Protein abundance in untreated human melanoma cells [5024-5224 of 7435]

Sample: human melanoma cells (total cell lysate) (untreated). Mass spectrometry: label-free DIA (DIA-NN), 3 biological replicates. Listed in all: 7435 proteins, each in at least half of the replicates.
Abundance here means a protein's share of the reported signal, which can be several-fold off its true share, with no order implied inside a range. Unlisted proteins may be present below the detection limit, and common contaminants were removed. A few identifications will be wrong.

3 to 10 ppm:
gene,accession,protein
ABRAXAS1,Q6UWZ7,BRCA1-A complex subunit Abraxas 1
ACAD8,Q9UKU7,"Isobutyryl-CoA dehydrogenase, mitochondrial"
ACADS,P16219,"Short-chain specific acyl-CoA dehydrogenase, mitochondrial"
AK4,P27144,"Adenylate kinase 4, mitochondrial"
ALKBH2,Q6NS38,DNA oxidative demethylase ALKBH2
ALKBH6,Q3KRA9,Probable RNA/DNA demethylase ALKBH6
AMOTL1,Q8IY63,Angiomotin-like protein 1
ANAPC10,Q9UM13,Anaphase-promoting complex subunit 10
ANAPC16,Q96DE5,Anaphase-promoting complex subunit 16
AP1S3,Q96PC3,AP-1 complex subunit sigma-3
ARID2,Q68CP9,AT-rich interactive domain-containing protein 2
ATE1,O95260,Arginyl-tRNA--protein transferase 1
AVEN,Q9NQS1,Cell death regulator Aven
B4GAT1,O43505,"Beta-1,4-glucuronyltransferase 1"
BRF1,Q92994,Transcription factor IIIB 90 kDa subunit
BRK1,Q8WUW1,Protein BRICK1
BTBD2,Q9BX70,BTB/POZ domain-containing protein 2
CABLES1,Q8TDN4,CDK5 and ABL1 enzyme substrate 1
CACUL1,Q86Y37,CDK2-associated and cullin domain-containing protein 1
CALCOCO1,Q9P1Z2,Calcium-binding and coiled-coil domain-containing protein 1
CARNMT1,Q8N4J0,Carnosine N-methyltransferase
CBLL1,Q75N03,E3 ubiquitin-protein ligase Hakai
CBX8,Q9HC52,Chromobox protein homolog 8
CCDC12,Q8WUD4,Coiled-coil domain-containing protein 12
CD46,P15529,Membrane cofactor protein
CERCAM,Q5T4B2,Inactive glycosyltransferase 25 family member 3
CHD2,O14647,Chromodomain-helicase-DNA-binding protein 2
CHURC1,Q8WUH1,Protein Churchill
CIAO2A,Q9H5X1,Cytosolic iron-sulfur assembly component 2A
CKS2,P33552,Cyclin-dependent kinases regulatory subunit 2
CLIP2,Q9UDT6,CAP-Gly domain-containing linker protein 2
CLN3,Q13286,Battenin
CLSTN1,O94985,Calsyntenin-1
CNOT11,Q9UKZ1,CCR4-NOT transcription complex subunit 11
CNOT6,Q9ULM6,CCR4-NOT transcription complex subunit 6
CNRIP1,Q96F85,CB1 cannabinoid receptor-interacting protein 1
COBLL1,Q53SF7,Cordon-bleu protein-like 1
COL14A1,Q05707,Collagen alpha-1(XIV) chain
COL18A1,P39060,Collagen alpha-1(XVIII) chain
COPZ2,Q9P299,Coatomer subunit zeta-2
COQ8B,Q96D53,"Atypical kinase COQ8B, mitochondrial"
COX7C,P15954,"Cytochrome c oxidase subunit 7C, mitochondrial"
CPSF4,O95639,Cleavage and polyadenylation specificity factor subunit 4
CPTP,Q5TA50,Ceramide-1-phosphate transfer protein
CTSF,Q9UBX1,Cathepsin F
CYBRD1,Q53TN4,Plasma membrane ascorbate-dependent reductase CYBRD1
DCAF11,Q8TEB1,DDB1- and CUL4-associated factor 11
DCUN1D4,Q92564,DCN1-like protein 4
DDX41,Q9UJV9,Probable ATP-dependent RNA helicase DDX41
DDX60,Q8IY21,Probable ATP-dependent RNA helicase DDX60
DENND4C,Q5VZ89,DENN domain-containing protein 4C
DPH6,Q7L8W6,Diphthine--ammonia ligase
DROSHA,Q9NRR4,Ribonuclease 3
DTX2,Q86UW9,Probable E3 ubiquitin-protein ligase DTX2
EDEM1,Q92611,ER degradation-enhancing alpha-mannosidase-like protein 1
EMC3,Q9P0I2,ER membrane protein complex subunit 3
EPN2,O95208,Epsin-2
ERCC6L,Q2NKX8,DNA excision repair protein ERCC-6-like
ERLIN1,O75477,Erlin-1
ESRRA,P11474,Steroid hormone receptor ERR1
F11R,Q9Y624,Junctional adhesion molecule A
FAM83H,Q6ZRV2,Protein FAM83H
FBXO44,Q9H4M3,F-box only protein 44
FLRT3,Q9NZU0,Leucine-rich repeat transmembrane protein FLRT3
FNDC3A,Q9Y2H6,Fibronectin type-III domain-containing protein 3A
FNIP1,Q8TF40,Folliculin-interacting protein 1
FOXJ3,Q9UPW0,Forkhead box protein J3
GATB,O75879,"Glutamyl-tRNA(Gln) amidotransferase subunit B, mitochondrial"
GNPTG,Q9UJJ9,N-acetylglucosamine-1-phosphotransferase subunit gamma
GOLGA2,Q08379,Golgin subfamily A member 2
GON4L,Q3T8J9,GON-4-like protein
GOSR1,O95249,Golgi SNAP receptor complex member 1
GPATCH4,Q5T3I0,G patch domain-containing protein 4
GPN1,Q9HCN4,GPN-loop GTPase 1
GPS2,Q13227,G protein pathway suppressor 2
HABP4,Q5JVS0,Intracellular hyaluronan-binding protein 4
HELB,Q8NG08,DNA helicase B
HLA-B,P01889,"HLA class I histocompatibility antigen, B alpha chain"
HMGN2,P05204,Non-histone chromosomal protein HMG-17
HPS3,Q969F9,BLOC-2 complex member HPS3
IFT140,Q96RY7,Intraflagellar transport protein 140 homolog
IFT22,Q9H7X7,Intraflagellar transport protein 22 homolog
ITGA4,P13612,Integrin alpha-4
JAK1,P23458,Tyrosine-protein kinase JAK1
KDM2B,Q8NHM5,Lysine-specific demethylase 2B
KIAA0319L,Q8IZA0,Dyslexia-associated protein KIAA0319-like protein
KIF11,P52732,Kinesin-like protein KIF11
KIF3B,O15066,Kinesin-like protein KIF3B
KLHL22,Q53GT1,Kelch-like protein 22
KNOP1,Q1ED39,Lysine-rich nucleolar protein 1
L2HGDH,Q9H9P8,"L-2-hydroxyglutarate dehydrogenase, mitochondrial"
LYRM4,Q9HD34,LYR motif-containing protein 4
MALT1,Q9UDY8,Mucosa-associated lymphoid tissue lymphoma translocation protein 1
MARS2,Q96GW9,"Methionine--tRNA ligase, mitochondrial"
MED13,Q9UHV7,Mediator of RNA polymerase II transcription subunit 13
MED8,Q96G25,Mediator of RNA polymerase II transcription subunit 8
MEF2C,Q06413,Myocyte-specific enhancer factor 2C
MICALL2,Q8IY33,MICAL-like protein 2
MIDEAS,Q6PJG2,Mitotic deacetylase-associated SANT domain protein
MINK1,Q8N4C8,Misshapen-like kinase 1
MKNK1,Q9BUB5,MAP kinase-interacting serine/threonine-protein kinase 1
MMACHC,Q9Y4U1,Cyanocobalamin reductase / alkylcobalamin dealkylase
MPP2,Q14168,MAGUK p55 subfamily member 2
MRPL23,Q16540,Large ribosomal subunit protein uL23m
MRPL3,P09001,Large ribosomal subunit protein uL3m
MRPL34,Q9BQ48,Large ribosomal subunit protein bL34m
MRPL49,Q13405,Large ribosomal subunit protein mL49
MRPS18A,Q9NVS2,Large ribosomal subunit protein mL66
MRPS31,Q92665,Small ribosomal subunit protein mS31
MRPS35,P82673,Small ribosomal subunit protein mS35
MTMR3,Q13615,"Phosphatidylinositol-3,5-bisphosphate 3-phosphatase MTMR3"
NAB1,Q13506,NGFI-A-binding protein 1
NADK,O95544,NAD kinase
NANP,Q8TBE9,N-acylneuraminate-9-phosphatase
NBAS,A2RRP1,NBAS subunit of NRZ tethering complex
NCBP2AS2,Q69YL0,Protein NCBP2AS2
NOM1,Q5C9Z4,Nucleolar MIF4G domain-containing protein 1
NOP53,Q9NZM5,Ribosome biogenesis protein NOP53
NRBF2,Q96F24,Nuclear receptor-binding factor 2
NSMAF,Q92636,Protein FAN
NSMCE3,Q96MG7,Non-structural maintenance of chromosomes element 3 homolog
NSUN4,Q96CB9,5-cytosine rRNA methyltransferase NSUN4
OGFOD2,Q6N063,2-oxoglutarate and iron-dependent oxygenase domain-containing protein 2
OTUD4,Q01804,OTU domain-containing protein 4
PAG1,Q9NWQ8,Phosphoprotein associated with glycosphingolipid-enriched microdomains 1
PAN2,Q504Q3,PAN2-PAN3 deadenylation complex catalytic subunit PAN2
PATZ1,Q9HBE1,"POZ-, AT hook-, and zinc finger-containing protein 1"
PCF11,O94913,Pre-mRNA cleavage complex 2 protein Pcf11
PDCD11,Q14690,Protein RRP5 homolog
PDCD2,Q16342,Programmed cell death protein 2
PDE3B,Q13370,"cGMP-inhibited 3',5'-cyclic phosphodiesterase 3B"
PHKB,Q93100,Phosphorylase b kinase regulatory subunit beta
PIK3AP1,Q6ZUJ8,Phosphoinositide 3-kinase adapter protein 1
PLEKHA4,Q9H4M7,Pleckstrin homology domain-containing family A member 4
PNPLA2,Q96AD5,Patatin-like phospholipase domain-containing protein 2
PPIG,Q13427,Peptidyl-prolyl cis-trans isomerase G
PPP2R3A,Q06190,Serine/threonine-protein phosphatase 2A regulatory subunit B'' subunit alpha
PRC1,O43663,Protein regulator of cytokinesis 1
PRPF38B,Q5VTL8,Pre-mRNA-splicing factor 38B
PTPN13,Q12923,Tyrosine-protein phosphatase non-receptor type 13
PTPN6,P29350,Tyrosine-protein phosphatase non-receptor type 6
PUS7L,Q9H0K6,Pseudouridylate synthase PUS7L
PYROXD1,Q8WU10,Pyridine nucleotide-disulfide oxidoreductase domain-containing protein 1
RAD51C,O43502,DNA repair protein RAD51 homolog 3
RAD54L2,Q9Y4B4,Helicase ARIP4
RANGRF,Q9HD47,Ran guanine nucleotide release factor
REPS1,Q96D71,RalBP1-associated Eps domain-containing protein 1
RETREG2,Q8NC44,Reticulophagy regulator 2
RHPN2,Q8IUC4,Rhophilin-2
RIPK4,P57078,Receptor-interacting serine/threonine-protein kinase 4
ROMO1,P60602,Reactive oxygen species modulator 1
RRP1,P56182,Ribosomal RNA processing protein 1 homolog A
RSRC1,Q96IZ7,Serine/Arginine-related protein 53
S100A1,P23297,Protein S100-A1
SAP130,Q9H0E3,Histone deacetylase complex subunit SAP130
SAP30,O75446,Histone deacetylase complex subunit SAP30
SBF2,Q86WG5,Myotubularin-related protein 13
SCAF11,Q99590,Protein SCAF11
SCRN1,Q12765,Secernin-1
SECISBP2L,Q93073,Selenocysteine insertion sequence-binding protein 2-like
SEMA5A,Q13591,Semaphorin-5A
SENP3,Q9H4L4,Sentrin-specific protease 3
SGCE,O43556,Epsilon-sarcoglycan
SH2B1,Q9NRF2,SH2B adapter protein 1
SHARPIN,Q9H0F6,Sharpin
SHCBP1,Q8NEM2,SHC SH2 domain-binding protein 1
SIN3B,O75182,Paired amphipathic helix protein Sin3b
SLMAP,Q14BN4,Sarcolemmal membrane-associated protein
SMAD5,Q99717,Mothers against decapentaplegic homolog 5
SNX10,Q9Y5X0,Sorting nexin-10
SPATC1L,Q9H0A9,Speriolin-like protein
SPRYD3,Q8NCJ5,SPRY domain-containing protein 3
SRSF4,Q08170,Serine/arginine-rich splicing factor 4
ST6GAL1,P15907,"Beta-galactoside alpha-2,6-sialyltransferase 1"
STK3,Q13188,Serine/threonine-protein kinase 3
SYNE2,Q8WXH0,Nesprin-2
TCEAL3,Q969E4,Transcription elongation factor A protein-like 3
TDP2,O95551,Tyrosyl-DNA phosphodiesterase 2
TECPR1,Q7Z6L1,Tectonin beta-propeller repeat-containing protein 1
TGOLN2,O43493,Trans-Golgi network integral membrane protein 2
TLK1,Q9UKI8,Serine/threonine-protein kinase tousled-like 1
TMBIM1,Q969X1,Protein lifeguard 3
TMEM168,Q9H0V1,Transmembrane protein 168
TMEM63B,Q5T3F8,Mechanosensitive cation channel TMEM63B
TNRC6B,Q9UPQ9,Trinucleotide repeat-containing gene 6B protein
TRMU,O75648,Mitochondrial tRNA-specific 2-thiouridylase 1
TSC22D2,O75157,TSC22 domain family protein 2
TSPAN13,O95857,Tetraspanin-13
TTC38,Q5R3I4,Tetratricopeptide repeat protein 38
TTC7B,Q86TV6,Tetratricopeptide repeat protein 7B
TTYH1,Q9H313,Protein tweety homolog 1
TULP3,O75386,Tubby-related protein 3
UBAP1,Q9NZ09,Ubiquitin-associated protein 1
USE1,Q9NZ43,Vesicle transport protein USE1
USP1,O94782,Ubiquitin carboxyl-terminal hydrolase 1
WARS2,Q9UGM6,"Tryptophan--tRNA ligase, mitochondrial"
WDR33,Q9C0J8,pre-mRNA 3' end processing protein WDR33
XPA,P23025,DNA repair protein complementing XP-A cells
ZNF609,O15014,Zinc finger protein 609
ZNF768,Q9H5H4,Zinc finger protein 768
ZNF830,Q96NB3,Zinc finger protein 830